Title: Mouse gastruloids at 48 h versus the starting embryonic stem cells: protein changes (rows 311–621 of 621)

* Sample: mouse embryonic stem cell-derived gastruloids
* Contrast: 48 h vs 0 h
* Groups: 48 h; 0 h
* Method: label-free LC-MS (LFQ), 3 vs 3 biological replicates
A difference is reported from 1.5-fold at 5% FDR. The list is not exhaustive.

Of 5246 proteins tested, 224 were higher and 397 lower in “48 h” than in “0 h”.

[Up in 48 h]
IQ calmodulin-binding motif-containing protein 1 (Iqcb1): 1.7×, q=0.01; Dihydropyrimidinase-related protein 2 (Dpysl2): 1.7×, q=0.002; E3 ubiquitin-protein ligase NEDD4 (Nedd4): 1.7×, q=0.0002; Plastin-3 (Pls3): 1.7×, q=0.0007; Thioredoxin reductase-like selenoprotein T (Selenot): 1.7×, q=0.01; RNA-binding protein 5 (Rbm5): 1.6×, q=0.01; Adapter Sh3bgrl (Sh3bgrl): 1.6×, q=0.005; MORF4 family-associated protein 1 (Mrfap1): 1.6×, q=0.04; Ankyrin repeat and MYND domain-containing protein 2 (Ankmy2): 1.6×, q=0.006; Vacuolar protein sorting-associated protein 16 homolog (Vps16): 1.6×, q=0.04; 1,5-anhydro-D-fructose reductase (Akr1e2): 1.6×, q=0.02; Dihydrofolate reductase (Dhfr): 1.6×, q=0.002; Large ribosomal subunit protein eL34 (Rpl34): 1.6×, q=0.01; Ubiquitin-fold modifier-conjugating enzyme 1 (Ufc1): 1.6×, q=0.006; Prolyl-tRNA synthetase associated domain-containing protein 1 (Prorsd1): 1.6×, q=0.04; Torsin-3A (Tor3a): 1.6×, q=0.04; Mitochondrial import receptor subunit TOM40 homolog (Tomm40): 1.6×, q=0.002; Enoyl-CoA hydratase, mitochondrial (Echs1): 1.6×, q=0.0009; F-box only protein 21 (Fbxo21): 1.6×, q=0.009; Nicotinate-nucleotide pyrophosphorylase [carboxylating] (Qprt): 1.6×, q=0.02; Sister chromatid cohesion protein DCC1 (DSCC1): 1.6×, q=0.02; Thioredoxin-like protein 4A (Txnl4a): 1.6×, q=0.01.
Death-associated protein kinase 1 (Dapk1): 1.6×, q=0.03; Transcription factor E2F4 (E2f4): 1.6×, q=0.04; Protein LSM14 homolog B (Lsm14b): 1.6×, q=0.005; WD repeat-containing protein 89 (Wdr89): 1.6×, q=0.04; Histone H3.2 (H3c2): 1.6×, q=0.001; Nicotinamide/nicotinic acid mononucleotide adenylyltransferase 1 (Nmnat1): 1.6×, q=0.02; Membrane-associated progesterone receptor component 2 (Pgrmc2): 1.6×, q=0.003; Transducin-like enhancer protein 4 (Tle4): 1.6×, q=0.01; Ras-related GTP-binding protein C (Rragc): 1.6×, q=0.02; Angio-associated migratory cell protein (Aamp): 1.6×, q=0.006; Insulin-like growth factor-binding protein 2 (Igfbp2): 1.6×, q=0.02; Mortality factor 4-like protein 1 (Morf4l1): 1.6×, q=0.002; Splicing factor 3B subunit 4 (Sf3b4): 1.6×, q=0.04; Thymocyte nuclear protein 1 (Thyn1): 1.6×, q=0.02; Kinesin-like protein KIF21A (Kif21a): 1.6×, q=0.01; Protein canopy homolog 2 (Cnpy2): 1.6×, q=0.008; Microtubule-associated protein 2 (Map2): 1.6×, q=0.02; 1-phosphatidylinositol 4,5-bisphosphate phosphodiesterase gamma-2 (Plcg2): 1.6×, q=0.001; Farnesyl pyrophosphate synthase (Fdps): 1.6×, q=0.0005; Fatty acid synthase (Fasn): 1.6×, q=0.0002; Interferon-related developmental regulator 1 (Ifrd1): 1.6×, q=0.03; Nucleoside diphosphate kinase 3 (Nme3): 1.6×, q=0.01.
CDGSH iron-sulfur domain-containing protein 2 (Cisd2): 1.6×, q=0.01; Carbonic anhydrase 3 (Ca3): 1.6×, q=0.04; Long-chain-fatty-acid--CoA ligase 4 (Acsl4): 1.6×, q=0.002; NmrA-like family domain-containing protein 1 (Nmral1): 1.6×, q=0.007; Cyclin-dependent kinase 12 (Cdk12): 1.6×, q=0.007; 5'-nucleotidase domain containing 2 (Nt5dc2): 1.6×, q=0.004; Tyrosine-protein phosphatase non-receptor type 13 (Ptpn13): 1.6×, q=0.02; Pleckstrin homology domain containing, family A member 5 (Plekha5): 1.5×, q=0.01; DnaJ homolog subfamily A member 1 (Dnaja1): 1.5×, q=0.02; Peroxiredoxin-6 (Prdx6): 1.5×, q=0.01; GDP-Man:Man(3)GlcNAc(2)-PP-Dol alpha-1,2-mannosyltransferase (Alg11): 1.5×, q=0.04; BAG family molecular chaperone regulator 2 (Bag2): 1.5×, q=0.02; Lysosomal Pro-X carboxypeptidase (Prcp): 1.5×, q=0.01; GTP-binding protein 1 (Gtpbp1): 1.5×, q=0.01; Diphosphoinositol polyphosphate phosphohydrolase 1 (Nudt3): 1.5×, q=0.05; Methylosome subunit pICln (Clns1a): 1.5×, q=0.007; Glypican-4 (Gpc4): 1.5×, q=0.01; Signal recognition particle 19 kDa protein (Srp19): 1.5×, q=0.01; Transmembrane protein 256 (Tmem256): 1.5×, q=0.05; Mini-chromosome maintenance complex-binding protein (Mcmbp): 1.5×, q=0.004; E1A-binding protein p400 (Ep400): 1.5×, q=0.05; Na(+)/H(+) exchange regulatory cofactor NHE-RF1 (Nherf1): 1.5×, q=0.007.
NF-kappa-B-repressing factor (Nkrf): 1.5×, q=0.04; EEF1A lysine methyltransferase 1 (Eef1akmt1): 1.5×, q=0.009; RNA-binding protein with multiple splicing (Rbpms): 1.5×, q=0.009; Neutral amino acid transporter B(0) (Slc1a5): 1.5×, q=0.03; Pre-rRNA-processing protein TSR2 homolog (Tsr2): 1.5×, q=0.02; Serine/arginine-rich splicing factor 1 (Srsf1): 1.5×, q=0.0009; Target of EGR1 protein 1 (Toe1): 1.5×, q=0.02; Delta(24)-sterol reductase (Dhcr24): 1.5×, q=0.05; BAG family molecular chaperone regulator 1 (Bag1): 1.5×, q=0.05.

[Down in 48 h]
Cellular retinoic acid-binding protein 1 (Crabp1): 2.1×, q=0.03; Haloacid dehalogenase-like hydrolase domain-containing protein 2 (Hdhd2): 2.1×, q=0.02; Nocturnin (Noct): 2.1×, q=0.02; Cingulin (Cgn): 2.1×, q=0.0003; Ephrin type-A receptor 2 (Epha2): 2.1×, q=0.004; Transmembrane protein 263 (Tmem263): 2.1×, q=0.02; Zinc finger protein 516 (Znf516): 2.1×, q=0.005; Golgi-associated plant pathogenesis-related protein 1 (Glipr2): 2×, q=0.005; Ubiquinone biosynthesis O-methyltransferase, mitochondrial (Coq3): 2×, q=0.01; Unconventional myosin-Ie (Myo1e): 2×, q=0.0003; Annexin A8 (Anxa8): 2×, q=0.01; Rho GTPase-activating protein 11A (Arhgap11a): 2×, q=0.04; Signal transducer and activator of transcription 1 (Stat1): 2×, q=0.001; Persulfide dioxygenase ETHE1, mitochondrial (Ethe1): 2×, q=0.002; Nidogen-2 (Nid2): 2×, q=0.005.
Developmental pluripotency-associated protein 3 (Dppa3): 2×, q=0.03; Kinesin heavy chain isoform 5C (Kif5c): 2×, q=0.009; Myotubularin-related protein 12 (Mtmr12): 2×, q=0.005; Alpha-catulin (Ctnnal1): 2×, q=0.01; Scm polycomb group protein like 2 (Scml2): 2×, q=0.0009; Recombining binding protein suppressor of hairless (Rbpj): 2×, q=0.002; Reduced expression 2 (Rex2): 2×, q=0.02; Medium-chain acyl-CoA ligase ACSF2, mitochondrial (Acsf2): 2×, q=0.0007; Serine/threonine-protein kinase WNK3 (Wnk3): 2×, q=0.004; Procollagen-lysine,2-oxoglutarate 5-dioxygenase 1 (Plod1): 2×, q=0.04; Tyrosine-protein kinase Yes (Yes1): 2×, q=0.002; Smoothelin-like protein 2 (Smtnl2): 2×, q=0.001; Alpha-parvin (Parva): 2×, q=0.01; Supervillin (Svil): 1.9×, q=0.02; Vinculin (Vcl): 1.9×, q=9e-05.
Carbonic anhydrase 2 (Ca2): 1.9×, q=0.002; Protein cereblon (Crbn): 1.9×, q=0.01; EF-hand calcium binding domain 3 (Efcab3): 1.9×, q=0.02; Regulator of microtubule dynamics protein 3 (Rmdn3): 1.9×, q=0.02; AT-rich interactive domain-containing protein 3A (Arid3a): 1.9×, q=0.03; Beta-2-syntrophin (Sntb2): 1.9×, q=0.004; Germ cell nuclear acidic protein (Gcna): 1.9×, q=0.03; Adaptin ear-binding coat-associated protein 1 (Necap1): 1.9×, q=0.006; Splicing regulator ARVCF (Arvcf): 1.9×, q=0.009; Asparagine synthetase [glutamine-hydrolyzing] (Asns): 1.9×, q=9e-05; L-threonine 3-dehydrogenase, mitochondrial (Tdh): 1.9×, q=0.0004; Utrophin (Utrn): 1.9×, q=0.0008; Protein MMS22-like (Mms22l): 1.9×, q=0.01; Synaptic vesicle membrane protein VAT-1 homolog (Vat1): 1.9×, q=0.0005; EH domain-containing protein 1 (Ehd1): 1.9×, q=0.0002.
Differentially expressed in FDCP 6 (Def6): 1.9×, q=0.02; Protein mono-ADP-ribosyltransferase PARP14 (Parp14): 1.9×, q=0.02; Chaperone Ric-8A (Ric8a): 1.9×, q=0.01; Dehydrogenase/reductase SDR family member 1 (Dhrs1): 1.9×, q=0.002; von Willebrand factor A domain-containing protein 5A (Vwa5a): 1.9×, q=0.0004; Inositol-tetrakisphosphate 1-kinase (Itpk1): 1.9×, q=0.01; Very long-chain specific acyl-CoA dehydrogenase, mitochondrial (Acadvl): 1.9×, q=0.0004; Chloride intracellular channel protein 1 (Clic1): 1.9×, q=0.001; Syntaxin-binding protein 1 (Stxbp1): 1.8×, q=0.004; GDP-fucose protein O-fucosyltransferase 1 (Pofut1): 1.8×, q=0.01; 1-acyl-sn-glycerol-3-phosphate acyltransferase delta (Agpat4): 1.8×, q=0.005; Ubiquitin carboxyl-terminal hydrolase 48 (Usp48): 1.8×, q=0.0004; Microtubule-associated protein 4 (Map4): 1.8×, q=0.0005; Cystathionine gamma-lyase (Cth): 1.8×, q=0.002; Laminin subunit gamma-1 (Lamc1): 1.8×, q=0.0007.
Equilibrative nucleoside transporter 1 (Slc29a1): 1.8×, q=0.004; Tropomyosin alpha-4 chain (Tpm4): 1.8×, q=0.002; Nucleoporin 62 C-terminal like (Nup62cl): 1.8×, q=0.01; Creatine kinase U-type, mitochondrial (Ckmt1): 1.8×, q=0.006; Malignant T-cell-amplified sequence 1 (Mcts1): 1.8×, q=0.02; Plastin-1 (Pls1): 1.8×, q=0.02; Alkaline phosphatase, tissue-nonspecific isozyme (Alpl): 1.8×, q=0.004; Histone H1.0 (H1-0): 1.8×, q=0.002; Protein TANC1 (Tanc1): 1.8×, q=0.007; Acyl-coenzyme A thioesterase 9, mitochondrial (Acot9/Acot10): 1.8×, q=0.001; Tensin-3 (Tns3): 1.8×, q=0.001; Integrin alpha-V (Itgav): 1.8×, q=0.01; SPARC (Sparc): 1.8×, q=0.03; RAC-alpha serine/threonine-protein kinase (Akt1): 1.8×, q=0.02; Galectin-3 (Lgals3): 1.8×, q=0.02.
STE20-like serine/threonine-protein kinase (Slk): 1.8×, q=0.005; Talin-1 (Tln1): 1.8×, q=0.0002; Leucine zipper protein 1 (Luzp1): 1.8×, q=0.003; RILP-like protein 1 (Rilpl1): 1.8×, q=0.03; Decapping and exoribonuclease protein (Dxo): 1.8×, q=0.03; Solute carrier family 12 member 4 (Slc12a4): 1.8×, q=0.02; Tpm2 protein (Tpm2): 1.8×, q=0.006; Neuromodulin (Gap43): 1.8×, q=0.03; Sorting nexin-6 (Snx6): 1.8×, q=0.002; NHS-like protein 3 (Nhsl3): 1.8×, q=0.02; Vimentin (Vim): 1.8×, q=0.0001; NADH dehydrogenase [ubiquinone] 1 alpha subcomplex subunit 12 (Ndufa12): 1.8×, q=0.003; L-xylulose reductase (Dcxr): 1.8×, q=0.02; Acyl carrier protein, mitochondrial (Ndufab1): 1.8×, q=0.02; Liprin-beta-1 (Ppfibp1): 1.8×, q=0.02.
Procollagen-lysine,2-oxoglutarate 5-dioxygenase 2 (Plod2): 1.8×, q=0.006; Copine-1 (Cpne1): 1.8×, q=0.03; sn-1-specific diacylglycerol lipase ABHD11 (Abhd11): 1.8×, q=0.03; Transmembrane protein 70, mitochondrial (Tmem70): 1.8×, q=0.05; GTPase Era, mitochondrial (Eral1): 1.7×, q=0.003; Early endosome antigen 1 (Eea1): 1.7×, q=0.02; Serine/threonine-protein kinase WNK1 (Wnk1): 1.7×, q=0.0004; Ethanolaminephosphotransferase 1 (Selenoi): 1.7×, q=0.03; PDZ and LIM domain protein 5 (Pdlim5): 1.7×, q=0.004; Intermembrane lipid transfer protein VPS13A (Vps13a): 1.7×, q=0.01; Haloacid dehalogenase-like hydrolase domain-containing 5 (Hdhd5): 1.7×, q=0.01; Ras suppressor protein 1 (Rsu1): 1.7×, q=0.002; Plakophilin-2 (Pkp2): 1.7×, q=0.009; Ribulose-phosphate 3-epimerase (Rpe): 1.7×, q=0.05; CLK4-associating serine/arginine rich protein (Clasrp): 1.7×, q=0.02.
Lactadherin (Mfge8): 1.7×, q=0.01; Four and a half LIM domains protein 1 (Fhl1): 1.7×, q=0.009; Kinesin light chain 3 (Klc3): 1.7×, q=0.02; Autophagy-related protein 16-1 (Atg16l1): 1.7×, q=0.01; Proto-oncogene tyrosine-protein kinase Src (Src): 1.7×, q=0.02; F-BAR domain only protein 2 (Fcho2): 1.7×, q=0.04; Lysine-specific demethylase 4C (Kdm4c): 1.7×, q=0.04; Serpin H1 (Serpinh1): 1.7×, q=0.004; Mediator of RNA polymerase II transcription subunit 15 (Med15): 1.7×, q=0.02; Autophagy-related protein 2 homolog B (Atg2b): 1.7×, q=0.01; Dedicator of cytokinesis protein 11 (Dock11): 1.7×, q=0.01; Aminoacylase-1 (Acy1): 1.7×, q=0.004; Isocitrate dehydrogenase [NADP], mitochondrial (Idh2): 1.7×, q=0.003; Cullin-4B (Cul4b): 1.7×, q=0.0002; Signal recognition particle receptor subunit alpha (Srpra): 1.7×, q=0.007.
Rho-associated protein kinase 2 (Rock2): 1.7×, q=0.003; Nucleoside diphosphate kinase, mitochondrial (Nme4): 1.7×, q=0.02; WD and tetratricopeptide repeats protein 1 (Wdtc1): 1.7×, q=0.004; Carbonic anhydrase 4 (Ca4): 1.7×, q=0.007; Phosphopentomutase (Pgm2): 1.7×, q=0.004; Protein archease (Zbtb8os): 1.7×, q=0.01; Cysteine and glycine-rich protein 2 (Csrp2): 1.7×, q=0.01; Mitochondrial carnitine/acylcarnitine carrier protein (Slc25a20): 1.7×, q=0.007; Uridine phosphorylase 1 (Upp1): 1.7×, q=0.003; Calpain small subunit 1 (Capns1): 1.7×, q=0.02; Oxidoreductase NAD-binding domain-containing protein 1 (Oxnad1): 1.7×, q=0.02; Coiled-coil domain-containing protein 117 (Ccdc117): 1.7×, q=0.01; Copine-3 (Cpne3): 1.7×, q=0.02; Thyroid receptor-interacting protein 6 (Trip6): 1.7×, q=0.04; Succinate-semialdehyde dehydrogenase, mitochondrial (Aldh5a1): 1.7×, q=0.009.
Protein cordon-bleu (Cobl): 1.7×, q=0.04; N-acetyltaurine hydrolase (Pter): 1.7×, q=0.04; Vacuolar protein sorting-associated protein 37A (Vps37a): 1.7×, q=0.03; Cytoplasmic aconitate hydratase (Aco1): 1.7×, q=0.002; 3-ketoacyl-CoA thiolase, mitochondrial (Acaa2): 1.7×, q=0.002; Acetyl-CoA acetyltransferase, mitochondrial (Acat1): 1.6×, q=0.01; Geranylgeranyl transferase type-2 subunit alpha (Rabggta): 1.6×, q=0.02; R86 (Serpinb9b): 1.6×, q=0.03; Epidermal growth factor receptor substrate 15 (Eps15): 1.6×, q=0.03; ATP-dependent translocase ABCB1 (Abcb1b/Abcb1a): 1.6×, q=0.02; L-fucose kinase (Fcsk): 1.6×, q=0.02; LIM domain kinase 2 (Limk2): 1.6×, q=0.006; NADH dehydrogenase [ubiquinone] flavoprotein 2, mitochondrial (Ndufv2): 1.6×, q=0.006; N-myc-interactor (Nmi): 1.6×, q=0.04; E3 ubiquitin-protein ligase ARIH2 (Arih2): 1.6×, q=0.02.
Sorcin (Sri): 1.6×, q=0.007; Oxysterol-binding protein-related protein 8 (Osbpl8): 1.6×, q=0.05; Nestin (Nes): 1.6×, q=0.005; Xaa-Pro aminopeptidase 1 (Xpnpep1): 1.6×, q=0.0004; Dystroglycan 1 (Dag1): 1.6×, q=0.006; Isoaspartyl peptidase/L-asparaginase (Asrgl1): 1.6×, q=0.01; Unconventional myosin-VI (Myo6): 1.6×, q=0.05; Mitogen-activated protein kinase kinase kinase kinase 5 (Map4k5): 1.6×, q=0.02; Galactokinase (Galk1): 1.6×, q=0.003; Protein Niban 2 (Niban2): 1.6×, q=0.02; EKC/KEOPS complex subunit Tp53rkb (Tp53rkb): 1.6×, q=0.04; Solute carrier family 12 member 7 (Slc12a7): 1.6×, q=0.007; ELKS/Rab6-interacting/CAST family member 1 (Erc1): 1.6×, q=0.007; UDP-N-acetylhexosamine pyrophosphorylase (Uap1): 1.6×, q=0.02; Lysine-specific demethylase 5B (Kdm5b): 1.6×, q=0.006.
RNA polymerase II-associated protein 1 (Rpap1): 1.6×, q=0.01; Tubulin alpha-3 chain (Tuba3a): 1.6×, q=0.02; SEC14-like protein 1 (Sec14l1): 1.6×, q=0.02; Ribonuclease P protein subunit p29 (Pop4): 1.6×, q=0.01; Calcium-binding protein 39 (Cab39): 1.6×, q=0.01; Syntaxin-8 (Stx8): 1.6×, q=0.004; Calpain-2 catalytic subunit (Capn2): 1.6×, q=0.004; Claudin-6 (Cldn6): 1.6×, q=0.03; Twinfilin-1 (Twf1): 1.6×, q=0.01; Biliverdin reductase A (Blvra): 1.6×, q=0.02; DENN domain-containing protein 10 (Dennd10): 1.6×, q=0.02; NAD(P)H-hydrate epimerase (Naxe): 1.6×, q=0.01; Flotillin-2 (Flot2): 1.6×, q=0.02; Pyruvate carboxylase, mitochondrial (Pc): 1.6×, q=0.004; Phagosome assembly factor 1 (Phaf1): 1.6×, q=0.04.
Brefeldin A-inhibited guanine nucleotide-exchange protein 1 (Arfgef1): 1.6×, q=0.03; Extended synaptotagmin-2 (Esyt2): 1.6×, q=0.02; GDP-mannose 4,6 dehydratase (Gmds): 1.6×, q=0.04; Quinone oxidoreductase (Cryz): 1.6×, q=0.01; Protein Shroom2 (Shroom2): 1.6×, q=0.008; Macrophage-capping protein (Capg): 1.6×, q=0.004; Paternally-expressed gene 3 protein (Peg3): 1.6×, q=0.01; Translational activator of cytochrome c oxidase 1 (Taco1): 1.6×, q=0.02; Probable ATP-dependent RNA helicase DDX59 (Ddx59): 1.6×, q=0.05; Pseudouridylate synthase PUS7L (Pus7l): 1.6×, q=0.02; Hexokinase-1 (Hk1): 1.6×, q=0.005; cAMP-dependent protein kinase type II-alpha regulatory subunit (Prkar2a): 1.6×, q=0.004; rRNA N(6)-adenosine-methyltransferase METTL5 (Mettl5): 1.6×, q=0.03; RNA-binding motif, single-stranded-interacting protein 2 (Rbms2): 1.6×, q=0.04; Bifunctional epoxide hydrolase 2 (Ephx2): 1.6×, q=0.03.
TBC1 domain family member 13 (Tbc1d13): 1.6×, q=0.02; Ras-related protein R-Ras2 (Rras2): 1.6×, q=0.04; N-acetylneuraminate-9-phosphate synthase (Nans): 1.5×, q=0.002; Mitochondrial carrier homolog 1 (Mtch1): 1.5×, q=0.02; Leucine-rich repeat flightless-interacting protein 1 (Lrrfip1): 1.5×, q=0.03; Destrin (Dstn): 1.5×, q=0.001; Rab11 family-interacting protein 1 (Rab11fip1): 1.5×, q=0.004; DALR anticodon-binding domain-containing protein 3 (Dalrd3): 1.5×, q=0.04; MORC family CW-type zinc finger protein 1 (Morc1): 1.5×, q=0.04; Ras-related protein Rab-5B (Rab5b): 1.5×, q=0.02; ARF GTPase-activating protein GIT1 (Git1): 1.5×, q=0.02; MOB kinase activator 1A (Mob1a): 1.5×, q=0.04; Myosin phosphatase Rho-interacting protein (Mprip): 1.5×, q=0.009; Afadin (Afdn): 1.5×, q=0.001; Alpha-2-macroglobulin receptor-associated protein (Lrpap1): 1.5×, q=0.003.
Lysosomal alpha-glucosidase (Gaa): 1.5×, q=0.008; Conserved oligomeric Golgi complex subunit 6 (Cog6): 1.5×, q=0.05; Ras-related protein Rab-18 (Rab18): 1.5×, q=0.008; WD repeat-containing protein 11 (Wdr11): 1.5×, q=0.009; Pre-mRNA-splicing factor 38B (Prpf38b): 1.5×, q=0.02; 3-hydroxyisobutyryl-CoA hydrolase, mitochondrial (Hibch): 1.5×, q=0.01; Inosine-5'-monophosphate dehydrogenase 1 (Impdh1): 1.5×, q=0.007; Sperm-associated antigen 5 (Spag5): 1.5×, q=0.02; Cohesin subunit SA-1 (Stag1): 1.5×, q=0.02; ATP-binding cassette sub-family B member 10, mitochondrial (Abcb10): 1.5×, q=0.04; Ras-related protein Rab-23 (Rab23): 1.5×, q=0.03; Nectin-2 (Nectin2): 1.5×, q=0.01; Calponin-1 (Cnn1): 1.5×, q=0.009; Deoxyribose-phosphate aldolase (Dera): 1.5×, q=0.01; Apoptosis-associated speck-like protein containing a CARD (Pycard): 1.5×, q=0.006.
A-kinase anchor protein 12 (Akap12): 1.5×, q=0.007; Fatty acid CoA ligase Acsl3 (Acsl3): 1.5×, q=0.008; Signal transducer and activator of transcription 2 (Stat2): 1.5×, q=0.03; Dol-P-Man:Man(5)GlcNAc(2)-PP-Dol alpha-1,3-mannosyltransferase (Alg3): 1.5×, q=0.04; Laminin subunit alpha-1 (Lama1): 1.5×, q=0.02; Oxysterol-binding protein-related protein 1 (Osbpl1a): 1.5×, q=0.04; Zinc finger protein 106 (Znf106): 1.5×, q=0.03; Hexokinase-2 (Hk2): 1.5×, q=0.0009; Polycomb protein Suz12 (Suz12): 1.5×, q=0.01; Prolyl 4-hydroxylase subunit alpha-2 (P4ha2): 1.5×, q=0.01; PDZ and LIM domain protein 7 (Pdlim7): 1.5×, q=0.009.